NCU05234 (GTP-binding protein ryh1) in Neurospora crassa

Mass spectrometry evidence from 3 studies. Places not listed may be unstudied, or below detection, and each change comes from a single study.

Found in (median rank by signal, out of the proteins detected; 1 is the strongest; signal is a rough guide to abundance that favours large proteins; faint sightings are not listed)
- conidia	no. 1100 of 3600 (1 study)
- mycelium	no. 1100 of 3600 (1 study)
- cultured cells	no. 1200 of 3200 (2 studies, 920 to 1500)